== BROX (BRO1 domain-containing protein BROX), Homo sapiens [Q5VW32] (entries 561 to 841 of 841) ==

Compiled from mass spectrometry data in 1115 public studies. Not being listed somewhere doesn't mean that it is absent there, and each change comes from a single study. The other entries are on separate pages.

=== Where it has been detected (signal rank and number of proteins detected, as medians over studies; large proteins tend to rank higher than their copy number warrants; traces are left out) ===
dentate gyrus — no. 2700 of 4900 (1 study)
coronary artery endothelial cells — no. 2400 of 3900 (2 studies, 1900 to 3000)
SK-HEP-1 cells — no. 2300 of 3600 (1 study)
CD34+ bone marrow cells — no. 2500 of 4100 (1 study)
kidney tubulointerstitium — no. 3200 of 6800 (1 study)
cardiac endothelial cells — no. 3500 of 8400 (1 study)
HCT-15 cells — no. 3000 of 5900 (2 studies, 2300 to 3700)
liver endothelial cells — no. 3600 of 8400 (1 study)
iPSC-derived midbrain dopaminergic neurons — no. 3200 of 6800 (2 studies, 1900 to 4400)
UT-7 cells — no. 3000 of 5900 (1 study)
left atrium — no. 2800 of 5300 (1 study)
head and neck squamous cell carcinoma tumor — no. 3700 of 9200 (1 study)
vertebra — no. 3000 of 5700 (1 study)
interventricular septum — no. 2900 of 5400 (1 study)
lung endothelial cells — no. 3600 of 8500 (1 study)
Caco-2 cells (Homo sapiens with Severe acute respiratory syndrome coronavirus 2) — no. 2800 of 5200 (3 studies, 2700 to 3000)
induced pluripotent stem cells — no. 3400 of 7800 (13 studies, middle half 2700 to 3700)
Mast97 cells — no. 3700 of 8700 (1 study)
myoblasts (Homo sapiens with Zika virus) — no. 2200 of 3300 (1 study)
right atrium — no. 2900 of 5300 (1 study)
N/TERT keratinocytes — no. 2700 of 4700 (1 study)
olfactory mucosa — no. 2300 of 3300 (1 study)
bone marrow mesenchymal stem cells — no. 3000 of 5500 (2 studies, 2200 to 3700)
lentoid bodies — no. 3700 of 8700 (1 study)
sperm — no. 2800 of 5000 (5 studies, 1100 to 4000)
GAMG cells — no. 3300 of 7000 (2 studies, 3200 to 3400)
SK-N-BE(2)-C cells — no. 2700 of 4700 (1 study)
dermal microvascular endothelial cells — no. 3300 of 6700 (2 studies, 3000 to 3600)
kidney endothelial cells — no. 3700 of 8500 (1 study)
MIA PaCa-2 cells — no. 3100 of 6100 (8 studies, middle half 2800 to 3300)
HK-2 cells (Homo sapiens with Severe acute respiratory syndrome coronavirus 2) — no. 2700 of 4300 (1 study)
Tig120 fibroblasts — no. 2400 of 3500 (1 study)
HepG2 cells — no. 3300 of 6700 (15 studies, middle half 3000 to 3900)
coronary artery smooth muscle cells — no. 2500 of 3800 (1 study)
BeWo b30 cells — no. 2600 of 4000 (1 study)
LS174T cells — no. 2800 of 4700 (2 studies, 2200 to 3400)
Hs 578T cells — no. 3000 of 5600 (2 studies, 2500 to 3600)
NALM-6 cells — no. 3700 of 8100 (1 study)
pancreas — no. 3200 of 6300 (2 studies, 2200 to 4300)
ChiPS4 cells — no. 2500 of 3900 (1 study)
blood outgrowth endothelial cells — no. 3700 of 8300 (1 study)
carotid atherosclerotic plaque — no. 2700 of 4400 (1 study)
SU.86.86 cells — no. 3700 of 7900 (1 study)
BJ-5ta cells — no. 3300 of 6400 (1 study)
occipital artery — no. 2700 of 4200 (1 study)
myocardium — no. 3200 of 6000 (1 study)
iPSC-derived neurons — no. 3400 of 6600 (5 studies, 2000 to 3900)
embryoid bodies — no. 3600 of 7200 (1 study)
skull — no. 3000 of 5100 (1 study)
iPSC-derived myoblasts — no. 3200 of 5700 (1 study)
osteoblasts — no. 3600 of 7100 (1 study)
right atrial appendage — no. 2700 of 3900 (1 study)
KBM-7 cells — no. 3700 of 7500 (1 study)
proximal tubular epithelial cells — no. 3400 of 6400 (1 study)
SK-N-SH cells (Homo sapiens with Severe acute respiratory syndrome coronavirus 2) — no. 3000 of 4600 (1 study)
brain microvascular endothelial cells — no. 3100 of 5100 (4 studies, 2700 to 3500)
DKFZ-BT66 cells — no. 3300 of 5700 (1 study)
A549 cells (Homo sapiens with Human adenovirus C serotype 5) — no. 3300 of 5600 (1 study)
NB4 cells — no. 3400 of 6000 (1 study)
temporal artery — no. 2800 of 4200 (1 study)
liver sinusoidal endothelial cells — no. 3600 of 6800 (1 study)
osteosarcoma cells — no. 3700 of 7100 (1 study)
hippocampal graft (Homo sapiens with Mus musculus) — no. 3900 of 7600 (1 study)
TEX cells — no. 3700 of 6800 (1 study)
kidney tubules — no. 3100 of 5000 (1 study)
pluripotent stem cell-derived neurons — no. 2800 of 4100 (1 study)
H9 embryonic stem cells — no. 3100 of 4600 (1 study)
DKFZ-BT40 cells — no. 3400 of 5600 (1 study)
iPSC-derived cardiomyocyte differentiation culture — no. 3000 of 4400 (1 study)
iPSC-derived dopaminergic neurons — no. 4300 of 8800 (1 study)
dermal lymphatic endothelial cells — no. 3100 of 4600 (1 study)
fibroblasts (Homo sapiens with Human betaherpesvirus 5) — no. 3900 of 6900 (1 study)
hepatic stellate cells — no. 3900 of 6400 (1 study)
1BR3-hTERT cells — no. 4200 of 7400 (1 study)
iPSC-derived endothelial cells — no. 4000 of 6700 (1 study)
EBC-1 cells — no. 4100 of 7100 (1 study)
craniopharyngioma — no. 3600 of 5300 (1 study)
iPSC-derived retinal pigment epithelium — no. 4300 of 7600 (1 study)
VL-17A cells — no. 3900 of 6100 (1 study)
OV231 cells — no. 4300 of 7200 (1 study)
QBI-293 cells — no. 4300 of 7000 (1 study)
metastatic pancreatic ductal adenocarcinoma tumor — no. 4700 of 7000 (1 study)
D283 Med cells — no. 5700 of 9600 (1 study)

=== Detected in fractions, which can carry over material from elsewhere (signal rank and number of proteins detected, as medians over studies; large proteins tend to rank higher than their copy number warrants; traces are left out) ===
Caco-2 cells, extracellular vesicles — no. 44 of 1700 (1 study)
COLO 205 cells, extracellular vesicles — no. 71 of 2100 (1 study)
urine, extracellular vesicles — no. 84 of 1300 (10 studies, middle half 45 to 200)
HUVEC, extracellular vesicles (Homo sapiens with Zika virus) — no. 77 of 660 (1 study)
LNCaP cells, extracellular vesicles — no. 200 of 3800 (1 study)
amniotic fluid, extracellular vesicles — no. 200 of 3400 (3 studies, 160 to 280)
MCF10A cells, extracellular vesicles — no. 120 of 1000 (3 studies, 120 to 160)
HEK293T cells, extracellular vesicles — no. 200 of 2300 (4 studies, 150 to 320)
OMM2.5 cells, extracellular vesicles — no. 170 of 1600 (1 study)
PC-3 cells, extracellular vesicles — no. 220 of 2100 (2 studies, 160 to 290)
SK-MEL-147 cells, extracellular vesicles — no. 120 of 500 (1 study)
HT-29 cells, extracellular vesicles — no. 290 of 2300 (1 study)
MT-2 cells, extracellular vesicles (Homo sapiens with human T-lymphotropic virus 1) — no. 140 of 570 (1 study)
SW480 cells, extracellular vesicles — no. 300 of 2000 (1 study)
HCT116 cells, extracellular vesicles — no. 290 of 1800 (1 study)
C91/PL cells, virions (Homo sapiens with Human T-lymphotropic virus 1) — no. 320 of 2100 (1 study)
ARPE-19 cells, extracellular vesicles — no. 290 of 1700 (1 study)
PANC-1 cells, extracellular vesicles — no. 350 of 2500 (1 study)
HIPEC cells, extracellular vesicles — no. 330 of 2200 (1 study)
LAPC-4 cells, extracellular vesicles — no. 540 of 5600 (1 study)
MDA-MB-231 cells, extracellular vesicles — no. 320 of 1500 (4 studies, 280 to 360)
HIPEC cells, extracellular vesicles (Homo sapiens with Human betaherpesvirus 5) — no. 400 of 2300 (1 study)
K562 cells, lysosomal insoluble fraction — no. 550 of 3600 (1 study)
brain microvascular endothelial cells, extracellular vesicles — no. 380 of 1500 (1 study)
HEK293T cells, lysosomes — no. 540 of 2600 (1 study)
SW480 cells, culture medium — no. 760 of 5100 (1 study)
LoVo cells, extracellular vesicles — no. 490 of 2000 (1 study)
THP-1 cells, culture medium — no. 500 of 2000 (1 study)
nasal epithelial cells, mucus — no. 740 of 4000 (1 study)
MOLM-14 cells, extracellular vesicles — no. 660 of 2800 (1 study)
HT-29 cells, culture medium — no. 600 of 2200 (1 study)
cerebral cortex, microvessels — no. 1000 of 6100 (1 study)
LoVo cells, culture medium — no. 610 of 2100 (1 study)
bronchial epithelial cells, mucus — no. 880 of 4000 (1 study)
HEK293F cells, cytoplasm — no. 1100 of 5700 (1 study)
HBEC34-KT cells, culture medium — no. 1100 of 5000 (1 study)
virions (Zaire ebolavirus with Homo sapiens) — no. 860 of 3300 (1 study)
Expi293F cells, extracellular vesicles — no. 800 of 2900 (1 study)
MDA-MB-231 cells, cytosol — no. 980 of 4200 (1 study)
LS1034 cells, culture medium — no. 1100 of 5700 (1 study)
colorectal cancer cell lines, culture medium — no. 1000 of 4100 (1 study)
spinal cord, synaptoneurosomes — no. 1200 of 5500 (1 study)
pancreatic cancer cell lines, culture medium — no. 1100 of 4100 (1 study)
K562 cells, NP-40-soluble fraction — no. 1200 of 5400 (1 study)
Jurkat cells, extracellular vesicles — no. 1000 of 3600 (1 study)
brain white matter, myelin — no. 1100 of 4600 (1 study)
neuroblastoma xenograft, plasma membrane — no. 1100 of 4400 (1 study)
angular gyrus, sarkosyl-insoluble fraction — no. 1500 of 7500 (1 study)
lung cancer cell lines, culture medium — no. 1100 of 4100 (1 study)
colorectal cancer organoids, culture medium — no. 1100 of 3700 (1 study)
HEK293T cells, microsomes — no. 1600 of 6400 (1 study)
fibroblasts, cytosol (Homo sapiens with Murine respirovirus) — no. 1600 of 5900 (1 study)
fibroblasts, cytosol — no. 1700 of 6100 (1 study)
IMR-90 cells, soluble fraction — no. 2000 of 7100 (1 study)
IMR-90 cells, insoluble fraction — no. 2100 of 7300 (1 study)
engineered vascular tissue, soluble extract — no. 2300 of 8100 (1 study)

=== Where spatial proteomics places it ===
cytosol (UniProt gives nucleus) — U2OS cells, Flp-In 293 cells, HFFF2 cells, HEK293 cells, SGBS adipocytes, THP-1 cells, iNeurons, CFBE41o- cells, A549 cells
cytoplasm (UniProt gives nucleus) — MRC-5 cells

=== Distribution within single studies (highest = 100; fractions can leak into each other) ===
HCC70 cells 100, SK-BR-3 cells 72, HCC1937 cells 65, HCC1569 cells 64, down to BT-549 cells 46
HCC1143 cells 100, SUM149PT cells 85, T47D cells 82, HCC38 cells 72, down to CAL-51 cells 40
MDA-MB-453 cells 100, HCC1599 cells 85, HCC2157 cells 74, MDA-MB-468 cells 74, down to SUM185PE cells 42
foreskin fibroblasts 100, embryoid bodies 49, induced pluripotent stem cells 45
HT-29 cells 100, induced pluripotent stem cells 64, RKO cells 46
OCI-AML2 cells 100, SKM-1 cells 85, OCI-AML3 cells 64, MV4-11 cells 60, down to SD-1 cells 11
A375 cells 100, SH-4 cells 81, SK-MEL-3 cells 47, SK-MEL-1 cells 39, down to G-361 cells 30
COG-LL-402h cells 100, COG-LL-319h cells 96, SUP-B15 cells 95, Kasumi-2 cells 83, down to COG-LL-356h cells 43
TT cells 100, COR-L24 cells 69, KYSE-270 cells 34, SU.86.86 cells 18
SK-N-AS cells 100, HEK293T cells 68, CAL-33 cells 58, Jurkat cells 37
SNU-387 cells 100, PLC/PRF/5 cells 100, HuH-1 cells 71, Huh7 cells 68, down to HepG2 cells 25
K562 cells 100, MCF7 cells 83, NCI-H1975 cells 82, SK-MEL-2 cells 71, down to Jurkat cells 41
Panc 10.05 cells 100, AsPC-1 cells 51, HPAC cells 39, PANC-1 cells 36, down to MIA PaCa-2 cells 22
SNU-387 cells 100, PLC/PRF/5 cells 99, PH5CM-LTb1 cells 81, PH5CH-LTm cells 78, down to HepG2 cells 25
NCI-H1437 cells culture medium 100, NCI-H1975 cells culture medium 74, NCI-H23 cells culture medium 49
KURAMOCHI cells 100, CaOV3 cells 79, OVSAHO cells 68, NIH:OVCAR-3 cells 65, down to JHOC-5 cells 44
red blood cells 100, reticulocytes 78, bone marrow reticulocytes 40
fractions of neural stem cells: cytosol 100, whole 83, nucleus 31
fractions of DiFi cells: extracellular vesicles 100, heavy extracellular vesicles 20
K562 cells 100, NOMO-1 cells 64, MOLM-16 cells 42
MCF10A cells 100, MDA-MB-231 cells 57, BT-549 cells 16
fractions of HEK293T cells: whole 100, microsomes 65, SEC61b-positive ER membrane vesicles 30
fractions of MDA-MB-231 cells: small extracellular vesicles 100, large extracellular vesicles 44, blebbisomes 18, motile vesicles 13

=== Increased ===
human 22Rv1 prostate cancer cells vs human RWPE-1 benign prostate epithelial cells; 22Rv1 prostate cancer cells vs benign RWPE-1 cells, both in MEM: 1.7-fold (n=3)
albumin-depleted amniotic fluid from pregnant women; about 31-33 weeks vs about 20 weeks of gestation: 1.3-fold (n=7)
extracellular vesicles isolated from human amniotic fluid; term vs second trimester gestation: 3.5-fold (n=6)
large extracellular vesicles isolated from blood plasma of healthy adults; 7 days storage vs immediate processing, citrate tube: 43-fold (n=3)
surgically resected breast tissue from patients with triple-negative breast cancer; triple-negative breast tumor vs matched adjacent non-tumor tissue: 1.9-fold (n=9)
human Calu-3 cells; SARS-CoV-2 infection (24 h) vs mock: 1.9-fold (n=3)
engineered cardiac microtissues from human embryonic stem cell-derived cardiomyocytes and fibroblasts; hESC-macrophage engraftment vs no macrophages, day 3: 2.7-fold (n=7)
human cerebral organoids derived from stem cells; day 120 vs day 0 of differentiation: 1.3-fold (n=4)
10-week cortical organoids differentiated from human induced pluripotent stem cells vs human induced pluripotent stem cells (UCLiOO017-A-1 line); cortical organoids (IDMA medium) vs undifferentiated iPSCs: 1.9-fold (n=3)
cultured human cells (FamC set); Torin vs DMSO: 1.4-fold (n=4)
normal human dermal fibroblasts cultured in vitro; conversion into adipocyte-like cells vs non-converted fibroblasts: 2-fold (n=6)
FACS-sorted erythroid cells from in vitro differentiation of human CD34+ hematopoietic stem and progenitor cells; orthochromatic stage vs polychromatophilic stage: 1.6-fold (n=4)
microdissected parenchymal regions of pancreas from pancreatic ductal adenocarcinoma patients; neoplastic parenchyma vs histologically healthy acinar parenchyma: 2.7-fold (n=9)
human HCT116 colorectal cancer cells; CSC-enriched spheroids in serum-free 3D culture vs adherent parental cells in serum-containing medium: 2.1-fold (n=3)
human HEK293T cells; MG132 vs DMSO in cysteine-free medium: 1.5-fold (n=4)
lysosomes purified from human HEK293T cells; LYSET knockout vs wild type: 3-fold (n=3)
immature hepatocytes (day 16 of differentiation) derived from human embryonic stem cells; HNF4A DNA-binding domain deletion vs wild type, at day 16: 1.6-fold (n=4)
human HT-1080 fibrosarcoma cells; elesclomol with CuCl2 vs vehicle (DMSO): 2.1-fold (n=3)
human imBMEP-A immortalized bone marrow erythroid progenitor cells; day 7 vs day 0 of differentiation: 2.9-fold (n=8)
H9 human embryonic stem cells differentiating into induced neurons by NGN2 induction; day 4 vs day 0 of neuronal differentiation: 1.3-fold (n=2)
H9 human embryonic stem cells differentiating into induced neurons by NGN2 induction; day 6 vs day 0 of neuronal differentiation: 1.3-fold (n=2)
H9 human embryonic stem cells differentiating into induced neurons by NGN2 induction; day 8 vs day 0 of neuronal differentiation: 1.4-fold (n=2)
human KOLF2.1J iPSCs differentiated into neurons in culture; day 14 of neuronal differentiation vs undifferentiated iPSCs: 1.6-fold (n=5)
human jejunal enteroids derived from adult stem cells; apical-out suspension culture vs Matrigel culture, both in differentiation medium for 6 days: 2-fold (n=4)
lysosomes isolated by Lyso-IP from human K562 CRISPRi cells (total lysosomal extract); MYLIP knockdown vs non-targeting control: 1.8-fold (n=3)
lysosomes isolated by Lyso-IP from human K562 CRISPRi cells (total lysosomal extract); ATP6V1E1 knockdown vs non-targeting control: 2-fold (n=3)
liver tissue from patients with hepatocellular carcinoma; hepatocellular carcinoma tumor vs adjacent non-tumor tissue: 2.7-fold (n=124)
liver tissue of hepatocellular carcinoma patients; hepatocellular carcinoma tumor vs matched adjacent non-tumor tissue: 2-fold (n=8)
human LNCaP prostate cancer cells grown as 3D organoids in matrix; bicalutamide-resistant vs parental: 1.5-fold (n=4)
human LNCaP prostate cancer cells grown as 3D organoids in matrix; apalutamide-resistant vs parental: 2.3-fold (n=4)
human LUHMES cells differentiated towards neurons in culture; day 15 of differentiation vs day 0, wild type: 1.9-fold (n=3)
primary human monocyte-derived macrophages differentiated in vitro from blood CD14+ monocytes; M2c (M-CSF, then IL-10) vs M1 (GM-CSF, then LPS and IFN-γ): 4.5-fold (n=4)
human RD embryonal rhabdomyosarcoma cells; STAU1 knockdown vs control: 2.5-fold (n=3)
human ReNcell neural stem cells differentiated into neurons; day 3 vs day 0 of neuronal induction, 2D culture: 1.4-fold (n=2)
human ReNcell neural stem cells differentiated into neurons; day 8 vs day 0 of neuronal induction, 2D culture: 1.7-fold (n=2)
human ReNcell neural stem cells differentiated into neurons; day 18 vs day 0 of neuronal induction, 2D culture: 1.4-fold (n=2)
full-thickness skin biopsies from leg wounds of healthy older adults; 2 days after wounding vs 1 day after wounding: 1.4-fold (n=14)
sonicate fluid from arthroplasty components removed at revision surgery from people; periprosthetic joint infection vs non-infectious arthroplasty failure: 2.5-fold (n=24)
human naive pluripotent stem cells differentiated in 2D culture toward trophectoderm; 2% DMSO vs N2B27 medium without DMSO: 1.8-fold

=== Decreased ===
sorted CD14++CD16- classical blood monocytes of adults; ARDS vs healthy control: 2.5-fold (n=4)
human bone marrow reticulocytes vs human circulating reticulocytes isolated from peripheral blood; bone marrow (immature) reticulocytes vs circulating reticulocytes: 2-fold (n=4)
human BT-549 breast cancer cells vs human MCF-10A breast epithelial cells; BT-549 triple-negative breast cancer cells vs non-tumorigenic MCF-10A cells: 6.3-fold (n=9)
primary chronic lymphocytic leukemia B cells from peripheral blood of patients, cultured ex vivo; 96 h after BCR stimulation vs before stimulation: 1.6-fold (n=6)
colorectal cancer patient-derived organoid cells expanded in culture; interferon gamma (600 ng/ml, 48 h) vs DMSO vehicle control: 1.4-fold (n=3)
pan-cytokeratin-positive keratinocytes laser-microdissected from FFPE skin biopsies of people; toxic epidermal necrolysis vs healthy skin: 1.9-fold (n=5)
frontal cortex tissue homogenates from human donors; Alzheimer's disease (Braak 4-6) vs non-demented controls (Braak 0-3): 1.6-fold (n=30)
human HMC3 microglial cells; narciclasine (24 h) vs DMSO: 1.9-fold (n=3)
human HMC3 microglial cells; Torin2 (24 h) vs DMSO: 1.5-fold (n=3)
human HT-1080 fibrosarcoma cells; miR-940 overexpression vs control pre-miR transfection: 1.6-fold (n=4)
induced hepatocytes differentiated from human iPSCs in culture vs human induced pluripotent stem cells; induced hepatocytes vs iPSCs, both control: 1.7-fold (n=5)
day-12 induced neurons derived from human H9 embryonic stem cells; ATG12 knockout vs wild type: 1.5-fold (n=3)
human iPSC-derived cells carrying doxycycline-inducible NGN2, cultured feeder-free; day 14 of neuronal induction vs undifferentiated iPSCs: 1.7-fold (n=3)
human induced pluripotent stem cells 201B7 vs human dermal fibroblasts HDF1388 in culture; iPSC 201B7 vs parental dermal fibroblasts: 3.9-fold (n=3)
infrarenal abdominal aorta tissue from human adults; aneurysm tissue without thrombus vs control aorta: 4.5-fold (n=5)
small extracellular vesicles from the supernatant of human iPSC-derived astrocytes; JC polyomavirus infection (day 14) vs mock infection: 1.5-fold (n=4)
small extracellular vesicles from the supernatant of human iPSC-derived astrocytes; JC polyomavirus infection (day 28) vs mock infection: 1.9-fold (n=4)
small extracellular vesicles from the supernatant of human iPSC-derived astrocytes; TNFα and IL-1β stimulation (14 days) vs unstimulated: 2.2-fold (n=5)
human Ff-I01 iPSCs differentiated into hepatocyte-like cells in 2D culture; day 7 of differentiation vs day 0 iPSCs: 2.1-fold (n=3)
human Ff-I01 iPSCs differentiated into hepatocyte-like cells in 2D culture; day 9 of differentiation vs day 0 iPSCs: 1.9-fold (n=3)
human Ff-I01 iPSCs differentiated into hepatocyte-like cells in 2D culture; day 11 of differentiation vs day 0 iPSCs: 2.7-fold (n=3)
human Ff-I01 iPSCs differentiated into hepatocyte-like cells in 2D culture; day 13 of differentiation vs day 0 iPSCs: 2.7-fold (n=3); this study has 2 more such comparisons
human MCF-7 breast cancer cells FACS-sorted from 3D spheroids; co-culture with neural progenitor cells vs spheroids alone: 1.5-fold (n=4)
human MDA-MB-231 breast cancer cells vs human MCF-10A breast epithelial cells; MDA-MB-231 triple-negative breast cancer cells vs non-tumorigenic MCF-10A cells: 1.7-fold (n=9)
extracellular vesicles secreted by human MOLM-14 acute myeloid leukemia cells; 100 nM crenolanib vs DMSO control: 1.4-fold (n=3)
in vitro polarized macrophages derived from blood monocytes of healthy donors; M1 polarization (LPS + IFN-gamma) vs M2 polarization (IL-4 + IL-13): 1.8-fold (n=3)
human PaTu-8902 pancreatic cancer cells; 500 nM brequinar (7 days) vs DMSO: 1.4-fold (n=3)
single human PC3 prostate cancer cells; cisplatin-induced drug-resistant cells vs parental: 1.6-fold (n=72)
human SH-SY5Y neuroblastoma cells; differentiated vs undifferentiated, wild type: 1.5-fold (n=3)
human U-2 OS osteosarcoma cells; CPSF6 knockdown vs non-silencing control, both at 39 °C: 1.7-fold (n=4)
urine of adult people; CKD stage 5 vs CKD stage 1: 4.5-fold (n=9)
urine of people in living kidney transplantation; recipients 4 weeks after transplantation vs donors before transplantation: 2.3-fold (n=23)
urine of people in living kidney transplantation; recipients 1 year after transplantation vs donors before transplantation: 1.9-fold (n=4)

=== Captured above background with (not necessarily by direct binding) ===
streptavidin pull-downs of OSTAC-biotinylated proteins from human AML-3 leukemia cells; C10TeOPP probe vs FPP control: 2.3-fold (n=3)
anti-FLAG Virotrap particle pull-downs from human HEK293T cells; mature ISG15 bait vs eDHFR bait, both with interferon-α for 24 h: 2.6-fold (n=4)
anti-FLAG Virotrap particle pull-downs from human HEK293T cells; non-conjugatable ISG15 bait vs eDHFR bait, both with interferon-α for 24 h: 2.2-fold (n=4)
anti-FLAG Virotrap particle pull-downs from human HEK293T cells; ISG15 precursor bait vs eDHFR bait, both with interferon-α for 24 h: 2.3-fold (n=4)
anti-galectin-9 immunoprecipitates from human monocyte-derived dendritic cells vs anti-IgG isotype control immunoprecipitates from human monocyte-derived dendritic cells; galectin-9 IP vs isotype IgG IP: quantified only in Gal9 IP (n=3)

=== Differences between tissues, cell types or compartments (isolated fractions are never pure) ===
Homo sapiens A549 cells; late vs early endosomes, infected without amphotericin B: 1.8-fold higher (n=3)
Homo sapiens cardiac progenitor cells extracellular vesicles; P2 subpopulation vs unfractionated bulk sEVs: 2.8-fold higher (n=4)
small extracellular vesicles from human cardiac progenitor cell cultures, SEC-separated; P1 vs P2 subpopulation: 2.9-fold lower (n=4)
small extracellular vesicles from human cardiac progenitor cell cultures, SEC-separated; P3 vs P2 subpopulation: 3.1-fold lower (n=4)
Homo sapiens CD4+ T cells; nucleus vs cytosol, resting cells: 4.6-fold lower (n=3)
Homo sapiens CD4+ T cells; membrane/organelle fraction vs cytosol, resting cells: 3.4-fold lower (n=3)
cortical brain tissue of healthy adult humans; isolated cerebral vessels vs bulk cortical tissue: 2.5-fold lower (n=4)
conditioned medium of human DiFi colorectal cancer cells; exomeres vs extracellular vesicle pellet, 2D culture: 8.4-fold lower (n=3)
conditioned medium of human DiFi colorectal cancer cells; supermeres vs extracellular vesicle pellet, 2D culture: 2.4-fold lower (n=3)
conditioned medium of human DiFi colorectal cancer cells; exomeres vs extracellular vesicle pellet, 3D culture: 7.5-fold lower (n=3)
conditioned medium of human DiFi colorectal cancer cells grown in a 3D hollow-fiber bioreactor; heavy EVs vs small EVs: 2.2-fold lower (n=4)
conditioned medium of human DiFi colorectal cancer cells grown in a 3D hollow-fiber bioreactor; non-vesicular fraction vs small EVs: quantified only in Small EVs (n=4)
Homo sapiens; fibroblasts vs iPSCs: 2.2-fold higher (n=3)
Homo sapiens; foreskin fibroblasts vs H9 embryonic stem cells: 1.4-fold higher (n=3)
Homo sapiens; foreskin fibroblasts vs HS980 embryonic stem cells: 1.4-fold higher (n=3)
Homo sapiens foreskin fibroblasts; nuclear vs cytoplasmic fraction, mock-infected: 6.9-fold lower (n=3)
Homo sapiens HEK293F cells; nuclear fraction vs cytoplasmic fraction: 4.2-fold lower (n=4)
human HEK293T cells expressing cleavable epitope-tagged SEC61b; microsomes vs cell lysate: 1.6-fold lower (n=3)
Homo sapiens; HepG2 cells vs PH5CH hepatocytes: 2.5-fold lower (n=3)
Homo sapiens; HT-29 cells vs iPSCs: 1.6-fold higher (n=3)
Homo sapiens; hiPS cells vs HEK293 cells, both carrying inducible KRAB-dCas9: 2.4-fold lower (n=3)
extracellular vesicles from conditioned medium of human Jurkat cells; 100,000 g pellet vs 10,000 g pellet: 2.4-fold higher (n=3)
Homo sapiens; KURAMOCHI vs NIHOVCAR3 cells: 1.5-fold higher (n=6)
extracellular vesicles from human MDA-MB-231 breast cancer cells; MoVes vs small EVs: 7.2-fold lower (n=3)
Homo sapiens; monocytes vs CD8+ T cells: 3.3-fold higher (n=4)
human neural stem cells; nucleus vs whole cell input: 2.5-fold lower (n=4)
human neural stem cells; nucleus vs cytosol: 3.2-fold lower (n=4)
Homo sapiens; hSYN1::dTomato+ neurons vs SOX2::EGFP+ progenitors at day 60: 1.4-fold lower (n=3)
Homo sapiens; hSYN1::dTomato+ neurons vs SOX2::EGFP+ progenitors at day 90: 1.6-fold lower (n=3)
Homo sapiens; hSYN1::dTomato+ neurons vs SOX2::EGFP+ progenitors at day 120: 1.5-fold lower (n=3)
Homo sapiens; stroma vs tumor epithelium: 1.5-fold lower (n=15)
Homo sapiens; RKO cells vs iPSCs: 1.4-fold lower (n=3)
Homo sapiens; skull vs pelvis: 1.6-fold higher (n=15)
human SW480 colorectal cancer cells; small extracellular vesicles vs cell lysate: 13-fold higher (n=3)
human SW480 colorectal cancer cells; large extracellular vesicles vs cell lysate: 11-fold higher (n=3)
Homo sapiens trophectoderm stem cells; extracellular vesicles vs whole cell lysate: 1.9-fold higher (n=6)
laser-microdissected formalin-fixed post-mortem human brain tissue; white matter vs cortex in control brain: 2.5-fold higher (n=3)

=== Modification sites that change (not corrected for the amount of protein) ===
K158 acetylation (Q5VW32): human HAP1 cells; HDAC3 knockout with catalytically inactive HDAC3 vs wild type: 1.4-fold lower (n=3)
K311 acetylation (Q5VW32): human HAP1 cells; HDAC3 knockout with catalytically inactive HDAC3 vs wild type: 2.1-fold lower (n=3)
K322 acetylation (Q5VW32): human HAP1 cells; HDAC3 knockout with catalytically inactive HDAC3 vs wild type: 1.9-fold lower (n=3)